Neutral lipids and ceramides in DMSO-treated human MCF-7 breast cancer cells

MCF-7 is an estrogen receptor-positive human breast cancer cell line. Here the cells were cultured for 7 days with DMSO vehicle as the untreated reference. Triacylglycerols, diacylglycerols, cholesteryl esters, ceramides and hexosylceramides were measured by direct-infusion shotgun lipidomics. Each triacylglycerol is reported as one identified fatty acid plus the summed composition of the other two chains, so a single molecule can appear under more than one name.

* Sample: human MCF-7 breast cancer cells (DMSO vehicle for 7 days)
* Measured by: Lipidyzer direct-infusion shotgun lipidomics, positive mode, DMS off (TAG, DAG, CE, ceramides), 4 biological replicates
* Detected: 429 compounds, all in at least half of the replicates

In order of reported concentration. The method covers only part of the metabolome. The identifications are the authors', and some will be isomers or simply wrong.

rank,name
1,DG 18:1_18:1
2,TG 18:1_36:2
3,TG 18:1_34:1
4,DG 16:0_18:1
5,TG 18:1_32:1
6,TG 18:1_34:2
7,HexCer with a 24:1 acyl chain
8,TG 16:0_36:2
9,TG 18:1_36:1
10,DG 16:1_18:1
11,DG 16:0_16:1
12,Cer 18:1;O2/24:1
13,DG 18:0_18:1
14,TG 16:0_34:1
15,HexCer 18:1;O2/16:0
16,HexCer with a 24:0 acyl chain
17,DG 14:0_14:0
18,DG 16:0_16:0
19,Cer 18:1;O2/16:0
20,TG 16:1_36:2
21,TG 18:1_32:0
22,TG 18:1_38:2
23,TG 16:0_34:2
24,TG 16:1_34:1
25,DG 14:0_18:1
26,TG 18:1_34:0
27,TG 16:0_32:1
28,DG 16:0_18:0
29,TG 14:0_36:2
30,DG 14:0_16:0
31,TG 18:0_36:2
32,CE 18:1
33,TG 18:1_32:2
34,TG 18:1_30:1
35,Cer 18:1;O2/24:0
36,TG 18:1_30:0
37,TG 16:0_36:1
38,TG 14:0_34:1
39,DG 14:0_16:1
40,TG 18:0_34:1
41,TG 16:1_34:2
42,DG 16:1_18:0
43,TG 20:1_36:2
44,HexCer with a 22:0 acyl chain
45,DG 16:1_16:1
46,TG 16:1_32:1
47,DG 18:1_20:4
48,TG 18:1_40:2
49,TG 14:0_32:1
50,TG 20:1_34:1
51,TG 18:1_36:3
52,TG 16:1_36:1
53,TG 14:0_34:2
54,TG 18:0_34:2
55,TG 18:1_36:0
56,TG 16:0_34:0
57,TG 18:0_32:1
58,CE 16:0
59,CE 16:1
60,TG 20:1_34:2
61,TG 16:0_36:0
62,DG 18:1_22:6
63,TG 16:0_38:2
64,DG 18:1_20:1
65,TG 18:1_40:5
66,TG 18:1_40:1
67,DG 16:0_20:4
68,TG 18:0_34:0
69,TG 14:0_36:1
70,DG 18:0_22:6
71,DG 16:0_18:2
72,TG 18:0_36:1
73,TG 18:1_28:0
74,TG 20:1_32:1
75,DG 18:0_18:2
76,TG 16:0_30:1
77,TG 18:1_38:5
78,TG 16:1_38:2
79,TG 18:1_38:3
80,DG 16:0_22:6
81,Cer 18:1;O2/22:0
82,TG 16:0_32:2
83,DG 18:1_18:2
84,DG 14:1_18:1
85,TG 16:1_32:0
86,TG 18:2_36:2
87,HexCer with a 22:1 acyl chain
88,TG 14:1_36:2
89,TG 22:6_36:2
90,TG 18:1_35:1
91,TG 18:2_34:1
92,TG 16:0_30:0
93,CE 20:4
94,TG 18:1_38:4
95,DG 18:1_22:4
96,TG 22:6_34:1
97,TG 16:0_36:3
98,TG 18:0_32:0
99,TG 16:1_30:1
100,TG 20:1_36:1
101,TG 14:0_28:0
102,DG 18:1_22:5
103,TG 16:1_34:0
104,TG 20:4_36:2
105,TG 18:1_33:1
106,TG 18:1_28:1
107,TG 20:4_34:1
108,TG 16:1_32:2
109,TG 16:1_30:0
110,TG 22:5_36:2
111,TG 22:5_34:1
112,Cer 18:0;O2/24:1
113,TG 22:4_36:2
114,DG 16:0_22:5
115,TG 14:1_34:1
116,Cer 18:0;O2/16:0
117,TG 18:1_40:4
118,DG 14:1_16:0
119,Hex2Cer 24:1
120,TG 18:1_36:4
121,HexCer with a 26:1 acyl chain
122,TG 14:0_32:0
123,TG 22:6_32:1
124,TG 18:1_34:3
125,TG 17:0_34:1
126,TG 22:4_34:1
127,TG 14:0_30:1
128,TG 18:2_32:1
129,TG 18:0_38:2
130,TG 14:0_30:0
131,TG 18:1_37:2
132,TG 18:1_30:2
133,TG 22:6_34:2
134,TG 16:0_38:1
135,TG 16:0_40:2
136,TG 14:0_38:2
137,TG 16:1_33:1
138,TG 20:4_32:1
139,HexCer 18:1;O2/18:0
140,TG 14:1_34:2
141,TG 20:0_36:2
142,TG 14:0_32:2
143,TG 18:2_34:2
144,TG 17:0_32:1
145,TG 20:4_36:1
146,DG 14:0_18:2
147,DG 12:0_18:1
148,TG 14:1_32:1
149,DG 16:1_18:2
150,TG 18:0_32:2
151,TG 18:2_36:1
152,CE 18:0
153,TG 14:0_34:0
154,TG 16:1_36:3
155,TG 18:0_36:3
156,TG 20:2_36:2
157,TG 17:0_36:2
158,TG 16:0_40:5
159,TG 18:1_34:5
160,TG 20:2_34:1
161,TG 22:5_32:1
162,TG 20:4_34:2
163,Cer 18:1;O2/18:0
164,DG 18:1_20:3
165,TG 22:4_34:2
166,TG 18:0_30:1
167,TG 14:1_36:1
168,TG 22:6_36:1
169,TG 16:0_40:6
170,TG 22:5_34:2
171,TG 22:4_32:1
172,TG 16:0_38:5
173,TG 16:1_31:0
174,Cer 18:0;O2/24:0
175,Cer 18:1;O2/22:1
176,TG 18:1_38:0
177,Cer 18:1;O2/26:1
178,TG 20:0_34:1
179,CE 22:6
180,TG 12:0_36:2
181,TG 18:0_30:0
182,TG 22:5_36:1
183,TG 14:0_36:3
184,TG 16:0_38:3
185,HexCer 18:1;O2/20:0
186,CE 14:0
187,TG 18:2_33:0
188,DG 20:0_20:0
189,TG 20:1_32:2
190,TG 16:0_28:0
191,TG 16:0_38:4
192,TG 16:0_35:2
193,TG 20:1_34:0
194,TG 20:3_34:1
195,TG 20:3_36:2
196,TG 12:0_34:1
197,DG 15:0_18:1
198,TG 17:0_34:2
199,TG 16:1_28:0
200,TG 18:1_31:1
201,TG 20:1_30:0
202,DG 18:1_20:2
203,TG 16:0_34:3
204,TG 18:0_38:5
205,TG 16:0_38:6
206,TG 22:6_32:0
207,Cer 18:1;O2/14:0
208,TG 22:5_36:4
209,TG 20:4_32:0
210,TG 16:0_36:4
211,DG 16:0_20:3
212,TG 18:1_34:4
213,TG 20:1_36:3
214,TG 18:2_32:0
215,TG 20:0_34:2
216,TG 16:1_36:0
217,TG 20:2_34:2
218,TG 20:2_32:1
219,TG 16:0_40:4
220,TG 17:0_30:0
221,TG 16:1_38:5
222,TG 18:2_38:2
223,TG 16:1_35:1
224,TG 16:1_38:3
225,TG 16:1_31:1
226,TG 18:2_34:0
227,HexCer 18:1;O2/14:0
228,TG 18:0_36:5
229,TG 12:0_34:2
230,CE 20:3
231,TG 18:2_40:7
232,TG 18:2_35:0
233,TG 18:0_36:4
234,TG 18:1_26:0
235,TG 16:1_28:1
236,TG 20:4_34:0
237,TG 20:0_32:1
238,TG 22:5_32:0
239,TG 22:6_34:0
240,TG 16:1_38:4
241,TG 16:0_40:7
242,TG 16:1_35:2
243,TG 16:0_37:2
244,TG 16:1_40:6
245,HexCer with a 26:0 acyl chain
246,TG 18:0_38:4
247,TG 18:0_40:6
248,TG 16:0_30:2
249,TG 22:5_38:5
250,TG 14:0_28:1
251,TG 20:3_32:1
252,TG 22:6_30:0
253,TG 18:2_30:0
254,TG 16:0_28:1
255,TG 14:0_38:5
256,TG 18:0_38:3
257,TG 12:0_32:1
258,TG 20:3_34:2
259,TG 16:1_33:0
260,TG 15:0_36:2
261,TG 22:5_34:0
262,TG 20:4_38:2
263,TG 14:0_38:4
264,TG 22:6_30:1
265,TG 20:2_36:1
266,TG 14:0_38:3
267,TG 18:2_30:1
268,Cer 18:0;O2/22:0
269,TG 14:1_34:3
270,TG 14:1_32:0
271,TG 14:0_36:0
272,TG 20:3_36:1
273,TG 22:5_36:5
274,TG 16:0_40:3
275,TG 18:2_36:0
276,CE 20:0
277,TG 16:0_42:6
278,TG 18:0_34:3
279,DG 18:1_20:5
280,Cer 18:0;O2/22:1
281,TG 22:4_32:0
282,TG 18:0_34:4
283,TG 14:0_35:2
284,TG 18:0_35:1
285,TG 14:0_35:1
286,TG 18:0_33:1
287,TG 16:1_36:4
288,TG 22:5_30:0
289,TG 14:0_33:1
290,TG 18:1_37:3
291,TG 14:1_30:0
292,TG 18:0_38:6
293,TG 16:0_37:1
294,TG 18:1_26:1
295,TG 14:1_36:3
296,TG 18:2_33:3
297,TG 17:0_30:1
298,TG 14:1_34:0
299,TG 18:1_32:3
300,TG 20:4_30:0
301,Cer 18:1;O2/20:0
302,TG 16:0_33:2
303,CE 22:5
304,TG 22:4_34:0
305,TG 16:0_38:0
306,CE 20:5
307,TG 18:1_28:2
308,TG 18:2_32:2
309,CE 18:3
310,TG 14:0_34:3
311,TG 20:2_32:0
312,TG 18:2_36:3
313,TG 16:0_31:1
314,Cer 18:1;O2/26:0
315,TG 18:2_38:1
316,TG 16:1_38:6
317,TG 18:0_28:0
318,TG 17:0_32:2
319,TG 20:3_32:0
320,TG 18:1_29:0
321,DG 16:0_20:5
322,TG 22:5_36:3
323,TG 12:0_36:1
324,TG 22:4_30:0
325,TG 16:1_34:3
326,TG 18:1_34:6
327,TG 16:1_33:2
328,TG 18:2_28:0
329,CE 24:0
330,TG 18:0_28:1
331,TG 20:1_34:3
332,TG 18:0_26:0
333,TG 15:0_34:2
334,CE 14:1
335,TG 14:0_36:4
336,TG 16:0_32:3
337,TG 18:0_30:2
338,TG 20:2_30:0
339,TG 20:3_34:0
340,TG 20:2_34:0
341,CE 22:4
342,TG 20:4_36:3
343,TG 12:0_32:0
344,TG 18:2_38:5
345,TG 16:1_36:7
346,TG 15:0_32:1
347,TG 20:5_34:1
348,TG 18:2_38:3
349,TG 18:3_34:1
350,TG 20:3_36:4
351,TG 20:5_36:2
352,TG 18:1_37:4
353,TG 16:0_40:8
354,TG 18:3_36:2
355,TG 18:1_24:0
356,TG 20:0_36:3
357,TG 22:5_34:3
358,TG 20:3_30:0
359,HexCer 18:1;O2/18:1
360,TG 18:1_32:4
361,TG 14:0_38:6
362,TG 15:0_36:1
363,TG 18:2_30:2
364,TG 18:1_29:1
365,CE 22:2
366,TG 20:0_32:2
367,TG 18:2_38:4
368,TG 17:0_36:3
369,TG 18:2_33:1
370,TG 16:1_26:0
371,TG 12:0_34:0
372,TG 20:2_36:4
373,TG 20:1_36:4
374,TG 20:2_36:3
375,TG 20:5_36:1
376,TG 14:0_31:0
377,TG 18:2_35:2
378,TG 20:5_32:1
379,TG 14:0_36:5
380,TG 16:0_26:0
381,TG 18:2_35:1
382,TG 18:1_30:3
383,TG 20:3_36:3
384,TG 22:5_38:6
385,TG 16:0_42:7
386,TG 18:0_32:3
387,TG 12:0_30:0
388,TG 16:0_37:3
389,TG 20:3_38:5
390,CE 20:2
391,TG 16:0_29:0
392,TG 22:6_33:1
393,TG 14:0_33:2
394,TG 20:4_36:4
395,TG 20:5_34:2
396,TG 18:2_36:4
397,TG 14:0_34:4
398,TG 20:4_35:1
399,TG 20:4_33:1
400,TG 18:2_37:2
401,TG 18:1_27:0
402,Cer 18:1;O2/18:1
403,TG 16:0_37:4
404,TG 18:2_31:0
405,TG 16:1_35:3
406,TG 18:2_37:1
407,TG 15:0_30:0
408,TG 14:0_26:0
409,TG 18:3_36:1
410,TG 18:2_34:6
411,TG 18:2_33:2
412,TG 16:0_26:1
413,TG 16:0_28:2
414,TG 18:2_31:1
415,TG 17:0_36:4
416,TG 12:0_36:4
417,TG 15:0_30:1
418,TG 18:2_40:8
419,TG 18:2_39:1
420,TG 15:0_32:2
421,TG 16:0_29:1
422,TG 15:0_36:3
423,TG 20:4_31:0
424,TG 18:2_38:8
425,TG 17:0_34:3
426,TG 20:5_32:0
427,TG 20:3_34:3
428,TG 20:5_34:0
429,TG 15:0_36:4

Oleate (18:1) dominates the top of the list, both in diacylglycerols such as DG 18:1_18:1 and DG 16:0_18:1 and in the leading triacylglycerols. Ceramides and hexosylceramides with 24:1, 24:0 and 16:0 chains also rank high.